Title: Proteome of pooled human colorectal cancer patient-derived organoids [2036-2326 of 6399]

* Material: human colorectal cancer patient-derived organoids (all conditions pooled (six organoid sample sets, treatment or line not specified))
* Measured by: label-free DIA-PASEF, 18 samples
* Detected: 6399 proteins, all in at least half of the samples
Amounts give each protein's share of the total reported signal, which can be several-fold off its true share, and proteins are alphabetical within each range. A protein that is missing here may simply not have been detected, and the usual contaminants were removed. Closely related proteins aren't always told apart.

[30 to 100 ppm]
AAGAB (Alpha- and gamma-adaptin-binding protein p34); ABCF2 (ATP-binding cassette sub-family F member 2); ACAD10 (Acyl-CoA dehydrogenase family member 10); ACP1 (Low molecular weight phosphotyrosine protein phosphatase); ADGRG1 (Adhesion G-protein coupled receptor G1); AGFG1 (Arf-GAP domain and FG repeat-containing protein 1); AIP (AH receptor-interacting protein); AKR1B10 (Aldo-keto reductase family 1 member B10).
ALCAM (CD166 antigen); ALG2 (Alpha-1,3/1,6-mannosyltransferase ALG2); ANKFY1 (Rabankyrin-5); AP1B1 (AP-1 complex subunit beta-1); AP2S1 (AP-2 complex subunit sigma); APOBEC3B (DNA dC->dU-editing enzyme APOBEC-3B); APOO (MICOS complex subunit MIC26); ARHGAP18 (Rho GTPase-activating protein 18).
ARL6IP4 (ADP-ribosylation factor-like protein 6-interacting protein 4); ARPP19 (cAMP-regulated phosphoprotein 19); ASCC3 (Activating signal cointegrator 1 complex subunit 3); ATAD2B (ATPase family AAA domain-containing protein 2B); ATP6V1G1 (V-type proton ATPase subunit G 1); ATXN10 (Ataxin-10); AURKB (Aurora kinase B); BABAM2 (BRISC and BRCA1-A complex member 2).
BCKDHA (2-oxoisovalerate dehydrogenase subunit alpha, mitochondrial); BCS1L (Mitochondrial chaperone BCS1); BMP7 (Bone morphogenetic protein 7); BOP1 (Ribosome biogenesis protein BOP1); BRCC3 (Lys-63-specific deubiquitinase BRCC36); BROX (BRO1 domain-containing protein BROX); CD99 (CD99 antigen); CDIPT (CDP-diacylglycerol--inositol 3-phosphatidyltransferase).
CDK11B/CDK11A (Cyclin-dependent kinase 11B); CHCHD2 (Coiled-coil-helix-coiled-coil-helix domain-containing protein 2); CMTR1 (Cap-specific mRNA (nucleoside-2'-O-)-methyltransferase 1); CNBP (CCHC-type zinc finger nucleic acid binding protein); CNOT7 (CCR4-NOT transcription complex subunit 7); CNOT9 (CCR4-NOT transcription complex subunit 9); COG6 (Conserved oligomeric Golgi complex subunit 6); COLGALT1 (Procollagen galactosyltransferase 1).
COQ5 (2-methoxy-6-polyprenyl-1,4-benzoquinol methylase, mitochondrial); COX5B (Cytochrome c oxidase subunit 5B, mitochondrial); CTBP1 (C-terminal-binding protein 1); CTSA (Lysosomal protective protein); CUL1 (Cullin-1); DCAF8 (DDB1- and CUL4-associated factor 8); DCTD (Deoxycytidylate deaminase); DDI2 (Protein DDI1 homolog 2).
DDX24 (ATP-dependent RNA helicase DDX24); DDX47 (Probable ATP-dependent RNA helicase DDX47); DHX37 (Probable ATP-dependent RNA helicase DHX37); DIAPH2 (Protein diaphanous homolog 2); DIS3 (Exosome complex exonuclease RRP44); DLGAP4 (Disks large-associated protein 4); DNAJC13 (DnaJ homolog subfamily C member 13); DNAJC2 (DnaJ homolog subfamily C member 2).
DOCK9 (Dedicator of cytokinesis protein 9); DTD1 (D-aminoacyl-tRNA deacylase 1); DUT (Deoxyuridine 5'-triphosphate nucleotidohydrolase, mitochondrial); EBNA1BP2 (Probable rRNA-processing protein EBP2); EIF2A (Eukaryotic translation initiation factor 2A); EIF2B1 (Translation initiation factor eIF2B subunit alpha); EIF2B2 (Translation initiation factor eIF2B subunit beta); ELMOD2 (ELMO domain-containing protein 2).
EMC2 (ER membrane protein complex subunit 2); EPS15 (Epidermal growth factor receptor substrate 15); EPS15L1 (Epidermal growth factor receptor substrate 15-like 1); EPS8L2 (Epidermal growth factor receptor kinase substrate 8-like protein 2); ERCC5 (DNA excision repair protein ERCC-5); ERGIC1 (Endoplasmic reticulum-Golgi intermediate compartment protein 1); ESRP1 (Epithelial splicing regulatory protein 1); ESYT2 (Extended synaptotagmin-2).
EWSR1 (RNA-binding protein EWS); EXOC5 (Exocyst complex component 5); EXOSC4 (Exosome complex component RRP41); FERMT1 (Fermitin family homolog 1); FN1 (Fibronectin); FNBP1L (Formin-binding protein 1-like); FOXK1 (Forkhead box protein K1); FTH1 (Ferritin heavy chain).
FUCA2 (Plasma alpha-L-fucosidase); GALK1 (Galactokinase); GCA (Grancalcin); GCHFR (GTP cyclohydrolase 1 feedback regulatory protein); GEMIN5 (Gem-associated protein 5); GFM1 (Elongation factor G, mitochondrial); GNAI2 (Guanine nucleotide-binding protein G(i) subunit alpha-2); GNE (Bifunctional UDP-N-acetylglucosamine 2-epimerase/N-acetylmannosamine kinase).
GNL1 (Guanine nucleotide-binding protein-like 1); GNPAT (Dihydroxyacetone phosphate acyltransferase); GNPDA1 (Glucosamine-6-phosphate deaminase 1); GOLGA3 (Golgin subfamily A member 3); GOLT1B (Vesicle transport protein GOT1B); GORASP2 (Golgi reassembly-stacking protein 2); GPAA1 (GPI-anchor transamidase component GPAA1); GRK2 (Beta-adrenergic receptor kinase 1).
GSTM1 (Glutathione S-transferase Mu 1); GTPBP1 (GTP-binding protein 1); H1-10 (Histone H1.10); HDAC6 (Protein deacetylase HDAC6); HDHD3 (Haloacid dehalogenase-like hydrolase domain-containing protein 3); HEXIM1 (Protein HEXIM1); HGD (Homogentisate 1,2-dioxygenase); HK2 (Hexokinase-2).
HMG20A (High mobility group protein 20A); HMGA2 (High mobility group protein HMGI-C); IDE (Insulin-degrading enzyme); INTS5 (Integrator complex subunit 5); IRF2BPL (Probable E3 ubiquitin-protein ligase IRF2BPL); IST1 (IST1 homolog); ISY1 (Pre-mRNA-splicing factor ISY1 homolog); JPT1 (Jupiter microtubule associated homolog 1).
KIF2A (Kinesin-like protein KIF2A); KMT2A (Histone-lysine N-methyltransferase 2A); LACTB (Serine beta-lactamase-like protein LACTB, mitochondrial); LAMTOR1 (Ragulator complex protein LAMTOR1); LAMTOR5 (Ragulator complex protein LAMTOR5); LANCL1 (Glutathione S-transferase LANCL1); LRRFIP1 (Leucine-rich repeat flightless-interacting protein 1); LSM12 (Protein LSM12).
LSM14A (Protein LSM14 homolog A); LSR (Lipolysis-stimulated lipoprotein receptor); LY75 (Lymphocyte antigen 75); LYAR (Cell growth-regulating nucleolar protein); M6PR (Cation-dependent mannose-6-phosphate receptor); MACF1 (Microtubule-actin cross-linking factor 1, isoforms 1/2/3/4/5); MAPK14 (Mitogen-activated protein kinase 14); MAPKAPK3 (MAP kinase-activated protein kinase 3).
MAPRE3 (Microtubule-associated protein RP/EB family member 3); MBD3 (Methyl-CpG-binding domain protein 3); MGST1 (Microsomal glutathione S-transferase 1); MIA3 (Transport and Golgi organization protein 1 homolog); MISP (Mitotic interactor and substrate of PLK1); MOB4 (MOB-like protein phocein); MPI (Mannose-6-phosphate isomerase); MRPL15 (Large ribosomal subunit protein uL15m).
MRPL16 (Large ribosomal subunit protein uL16m); MRPL20 (Large ribosomal subunit protein bL20m); MRPL23 (Large ribosomal subunit protein uL23m); MRPL3 (Large ribosomal subunit protein uL3m); MRPL41 (Large ribosomal subunit protein mL41); MRPS24 (Small ribosomal subunit protein uS3m); MRPS9 (Small ribosomal subunit protein uS9m); MSH3 (DNA mismatch repair protein Msh3).
MSI2 (RNA-binding protein Musashi homolog 2); MTHFD1L (Monofunctional C1-tetrahydrofolate synthase, mitochondrial); MTMR1 (Phosphatidylinositol-3-phosphate phosphatase MTMR1); MVD (Diphosphomevalonate decarboxylase); NDUFA4 (Cytochrome c oxidase subunit NDUFA4); NDUFB6 (NADH dehydrogenase [ubiquinone] 1 beta subcomplex subunit 6); NDUFC2 (NADH dehydrogenase [ubiquinone] 1 subunit C2); NEDD4 (E3 ubiquitin-protein ligase NEDD4).
NEK9 (Serine/threonine-protein kinase Nek9); NELFB (Negative elongation factor B); NHP2 (H/ACA ribonucleoprotein complex subunit 2); NID2 (Nidogen-2); NIPSNAP3A (Protein NipSnap homolog 3A); NIT1 (Deaminated glutathione amidase); NOB1 (RNA-binding protein NOB1); NOC4L (Nucleolar complex protein 4 homolog).
NOL11 (Nucleolar protein 11); NOSIP (Nitric oxide synthase-interacting protein); NRBP1 (Nuclear receptor-binding protein); NRDC (Nardilysin); NSA2 (Ribosome biogenesis protein NSA2 homolog); NSUN5 (28S rRNA (cytosine-C(5))-methyltransferase); NUDCD3 (NudC domain-containing protein 3); NUDT15 (Nucleotide triphosphate diphosphatase NUDT15).
NUP160 (Nuclear pore complex protein Nup160); NUP210 (Nuclear pore membrane glycoprotein 210); NUP214 (Nuclear pore complex protein Nup214); NUP58 (Nucleoporin p58/p45); OCIAD1 (OCIA domain-containing protein 1); OGFR (Opioid growth factor receptor); OSGEPL1 (tRNA N6-adenosine threonylcarbamoyltransferase, mitochondrial); PCCA (Propionyl-CoA carboxylase alpha chain, mitochondrial).
PDIA5 (Protein disulfide-isomerase A5); PDLIM5 (PDZ and LIM domain protein 5); PDPK1 (3-phosphoinositide-dependent protein kinase 1); PDPR (Pyruvate dehydrogenase phosphatase regulatory subunit, mitochondrial); PEX19 (Peroxisomal biogenesis factor 19); PHF5A (PHD finger-like domain-containing protein 5A); PIK3R4 (Phosphoinositide 3-kinase regulatory subunit 4); PITHD1 (PITH domain-containing protein 1).
PITPNA (Phosphatidylinositol transfer protein alpha isoform); PLXNB2 (Plexin-B2); PM20D2 (Xaa-Arg dipeptidase); POLR1A (DNA-directed RNA polymerase I subunit RPA1); POLR1C (DNA-directed RNA polymerases I and III subunit RPAC1); PPCS (Phosphopantothenate--cysteine ligase); PPIG (Peptidyl-prolyl cis-trans isomerase G); PPIH (Peptidyl-prolyl cis-trans isomerase H).
PPME1 (Protein phosphatase methylesterase 1); PPP5C (Serine/threonine-protein phosphatase 5); PRKCI (Protein kinase C iota type); PRPF6 (Pre-mRNA-processing factor 6); PRRC2A (Protein PRRC2A); PRXL2B (Prostamide/prostaglandin F synthase); PSIP1 (PC4 and SFRS1-interacting protein); PSMB10 (Proteasome subunit beta type-10).
PSMD8 (26S proteasome non-ATPase regulatory subunit 8); PSPH (Phosphoserine phosphatase); PTCD3 (Small ribosomal subunit protein mS39); PTPN6 (Tyrosine-protein phosphatase non-receptor type 6); PTPRK (Receptor-type tyrosine-protein phosphatase kappa); PWP2 (Periodic tryptophan protein 2 homolog); PXN (Paxillin); PYCR3 (Pyrroline-5-carboxylate reductase 3).
RAB18 (Ras-related protein Rab-18); RAB27B (Ras-related protein Rab-27B); RAB33B (Ras-related protein Rab-33B); RAB3GAP1 (Rab3 GTPase-activating protein catalytic subunit); RABGAP1 (Rab GTPase-activating protein 1); RABL6 (Rab-like protein 6); RACGAP1 (Rac GTPase-activating protein 1); RALB (Ras-related protein Ral-B).
RANGAP1 (Ran GTPase-activating protein 1); RBM25 (RNA-binding protein 25); RBPMS (RNA-binding protein with multiple splicing); RELA (Transcription factor p65); RFC1 (Replication factor C subunit 1); RFC3 (Replication factor C subunit 3); RHBDD2 (Rhomboid domain-containing protein 2); RIF1 (Telomere-associated protein RIF1).
RPAP3 (RNA polymerase II-associated protein 3); S100A4 (Protein S100-A4); SARG (Specifically androgen-regulated gene protein); SCAMP2 (Secretory carrier-associated membrane protein 2); SCAMP3 (Secretory carrier-associated membrane protein 3); SCYL2 (SCY1-like protein 2); SDC1 (Syndecan-1); SELENOF (Selenoprotein F).
SEPHS1 (Selenide, water dikinase 1); SHMT1 (Serine hydroxymethyltransferase, cytosolic); SKIC2 (Superkiller complex protein 2); SKIC3 (Superkiller complex protein 3); SLC44A1 (Choline transporter-like protein 1); SLC4A7 (Sodium bicarbonate cotransporter 3); SLK (STE20-like serine/threonine-protein kinase); SMCHD1 (Structural maintenance of chromosomes flexible hinge domain-containing protein 1).
SNU13 (NHP2-like protein 1); SNX2 (Sorting nexin-2); SNX6 (Sorting nexin-6); SORT1 (Sortilin); SPINT1 (Kunitz-type protease inhibitor 1); SPTLC2 (Serine palmitoyltransferase 2); SRA1 (Steroid receptor RNA activator 1); SSBP1 (Single-stranded DNA-binding protein, mitochondrial).
SSR1 (Translocon-associated protein subunit alpha); STK38L (Serine/threonine-protein kinase 38-like); STUB1 (E3 ubiquitin-protein ligase CHIP); STXBP1 (Syntaxin-binding protein 1); STXBP2 (Syntaxin-binding protein 2); SUPV3L1 (ATP-dependent RNA helicase SUPV3L1, mitochondrial); TATDN1 (Deoxyribonuclease TATDN1); TFB1M (Dimethyladenosine transferase 1, mitochondrial).
THOC1 (THO complex subunit 1); TJP2 (Tight junction protein 2); TMBIM6 (Bax inhibitor 1); TMED5 (Transmembrane emp24 domain-containing protein 5); TMEM126A (Transmembrane protein 126A); TMEM97 (Sigma intracellular receptor 2); TMT1A (Thiol S-methyltransferase TMT1A); TOR1A (Torsin-1A).
TPP1 (Tripeptidyl-peptidase 1); TRIM2 (Tripartite motif-containing protein 2); TRIO (Triple functional domain protein); TRMT11 (tRNA (guanine(10)-N(2))-methyltransferase TRMT11); TRMT61A (tRNA (adenine(58)-N(1))-methyltransferase catalytic subunit TRMT61A); TSPAN14 (Tetraspanin-14); UBA3 (NEDD8-activating enzyme E1 catalytic subunit); UBAP2 (Ubiquitin-associated protein 2).
UBE4A (Ubiquitin conjugation factor E4 A); UBQLN2 (Ubiquilin-2); UBXN1 (UBX domain-containing protein 1); UBXN4 (UBX domain-containing protein 4); UFD1 (Ubiquitin recognition factor in ER-associated degradation protein 1); UNC45A (Protein unc-45 homolog A); USP15 (Ubiquitin carboxyl-terminal hydrolase 15); USP22 (Ubiquitin carboxyl-terminal hydrolase 22).
USP9Y (Ubiquitin carboxyl-terminal hydrolase 9Y); VAMP8 (Vesicle-associated membrane protein 8); VPS25 (Vacuolar protein-sorting-associated protein 25); WDR5 (WD repeat-containing protein 5); WDR82 (WD repeat-containing protein 82); WNK2 (Serine/threonine-protein kinase WNK2); WRNIP1 (ATPase WRNIP1); WWOX (WW domain-containing oxidoreductase).
YTHDC2 (3'-5' RNA helicase YTHDC2); YTHDF1 (YTH domain-containing family protein 1); ZNG1B (Zinc-regulated GTPase metalloprotein activator 1B).